== Host proteins co-purifying with HA-tagged SARS-CoV ORF8 in human A549 lung cells ==

Human A549 lung adenocarcinoma cells were transduced with a lentivirus expressing HA-tagged ORF8 of the 2003 SARS coronavirus and harvested three days later. Bound proteins were isolated with anti-HA beads and compared with control pull-downs from cells expressing unrelated HA-tagged proteins (Gaussia luciferase, hepatitis C virus NS4B or Zika virus capsid) or from non-transduced cells. ORF8 is an accessory protein with an Ig-like domain that enters the secretory pathway.

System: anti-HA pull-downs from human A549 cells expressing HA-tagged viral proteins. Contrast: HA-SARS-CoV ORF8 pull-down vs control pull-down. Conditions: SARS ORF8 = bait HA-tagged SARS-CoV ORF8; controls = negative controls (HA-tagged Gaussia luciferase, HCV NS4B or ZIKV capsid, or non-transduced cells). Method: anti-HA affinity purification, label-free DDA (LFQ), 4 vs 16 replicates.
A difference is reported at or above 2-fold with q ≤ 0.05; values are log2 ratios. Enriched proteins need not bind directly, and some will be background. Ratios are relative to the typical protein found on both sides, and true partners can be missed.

Of 2021 proteins compared, 51 were enriched.

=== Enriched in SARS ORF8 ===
Selenoprotein F (SELENOF): +4.7, 4/4 agree, q=0.005; Thioredoxin-related transmembrane protein 1 (TMX1): +4.2, 4/4 agree, q=0.002; Integrin beta-4 (ITGB4): +4.0, 4/4 agree, q=0.02; Protein disulfide-isomerase A3 (PDIA3): +3.0, 4/4 agree, q=0.001; UDP-glucose:glycoprotein glucosyltransferase 1 (UGGT1): +2.9, 4/4 agree, q=0.001; Calnexin (CANX): +2.8, 4/4 agree, q=0.03; Integrin beta-5 (ITGB5): +2.7, 4/4 agree, q=0.04; Tsukushi (TSKU): +2.7, 4/4 agree, q=0.05; Elongation factor Tu, mitochondrial (TUFM): +2.4, 4/4 agree, q=0.004; Dolichyl-diphosphooligosaccharide--protein glycosyltransferase 48 kDa subunit (DDOST): +2.4, 4/4 agree, q=0.002; Clusterin (CLU): +2.3, 4/4 agree, q=0.006.
Dolichyl-diphosphooligosaccharide--protein glycosyltransferase subunit 1 (RPN1): +2.0, 4/4 agree, q=0.02; Dolichyl-diphosphooligosaccharide--protein glycosyltransferase subunit 2 (RPN2): +2.0, 4/4 agree, q=0.03; Neutral alpha-glucosidase AB (GANAB): +2.0, 4/4 agree, q=0.006; Chromobox protein homolog 5 (CBX5): +2.0, 4/4 agree, q=0.05; Mitochondrial import receptor subunit TOM20 homolog (TOMM20): +1.9, 4/4 agree, q=0.004; Beta-1,4-galactosyltransferase 4 (B4GALT4): +1.9, 4/4 agree, q=0.007; Dimethyladenosine transferase 1, mitochondrial (TFB1M): +1.7, 4/4 agree, q=0.04; Mitochondrial proton/calcium exchanger protein (LETM1): +1.7, 4/4 agree, q=0.05; Aldehyde dehydrogenase X, mitochondrial (ALDH1B1): +1.4, 4/4 agree, q=0.006; Carbamoyl-phosphate synthase [ammonia], mitochondrial (CPS1): +1.4, 4/4 agree, q=0.03; ATP-dependent clpX-like chaperone, mitochondrial (CLPX): +1.2, 4/4 agree, q=0.05.
RNA-binding protein Raly (RALY): +1.0, 4/4 agree, q=0.05.

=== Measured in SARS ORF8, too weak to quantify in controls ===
SARS ORF8 Ig-like domain-containing protein (Q6TPE1) from SARS coronavirus GZ02: 4/4 replicates; NPC intracellular cholesterol transporter 1 (NPC1): 4/4 replicates; Beta-hexosaminidase subunit alpha (HEXA): 4/4 replicates; Gamma-glutamyl hydrolase (GGH): 4/4 replicates; Beta-1,3-galactosyl-O-glycosyl-glycoprotein beta-1,6-N-acetylglucosaminyltransferase 3 (GCNT3): 4/4 replicates; F-box only protein 6 (FBXO6): 4/4 replicates; Endothelin-converting enzyme 1 (ECE1): 4/4 replicates; Lysosomal acid glucosylceramidase (GBA1): 4/4 replicates; Disintegrin and metalloproteinase domain-containing protein 9 (ADAM9): 4/4 replicates; Chondroitin sulfate N-acetylgalactosaminyltransferase 1 (CSGALNACT1): 4/4 replicates; Protein FAM234A (FAM234A): 4/4 replicates; Beta-glucuronidase (GUSB): 4/4 replicates; Insulin-like growth factor-binding protein 4 (IGFBP4): 4/4 replicates; Ectonucleoside triphosphate diphosphohydrolase 6 (ENTPD6): 4/4 replicates.
Peptidyl-prolyl cis-trans isomerase FKBP9 (FKBP9): 4/4 replicates; Vitamin K-dependent protein S (PROS1): 4/4 replicates; Calmegin (CLGN): 4/4 replicates; 2-oxoglutarate and iron-dependent oxygenase domain-containing protein 3 (OGFOD3): 4/4 replicates; N-acetylglucosamine-6-sulfatase (GNS): 4/4 replicates; Pappalysin-1 (PAPPA): 4/4 replicates; Divergent protein kinase domain 1A (DIPK1A): 4/4 replicates; Exostosin-2 (EXT2): 4/4 replicates; HLA class II histocompatibility antigen, DM beta chain (HLA-DMB): 4/4 replicates; Hereditary hemochromatosis protein (HFE): 4/4 replicates; Frizzled-6 (FZD6): 4/4 replicates; Sulfhydryl oxidase 2 (QSOX2): 4/4 replicates; Torsin-1B (TOR1B): 4/4 replicates; N-acetylgalactosamine-6-sulfatase (GALNS): 4/4 replicates.

The strongest partners are ER folding and quality-control factors (SELENOF, TMX1, PDIA3, UGGT1, calnexin, GANAB) and oligosaccharyltransferase subunits (DDOST, RPN1, RPN2), as expected for a glycoprotein in the ER lumen. Several lysosomal hydrolases, including HEXA, GUSB, GBA1 and GALNS, were detected only with the bait. Other viral proteins routed through the ER pull down similar chaperones, so part of this enrichment reflects general folding rather than a specific ORF8 function.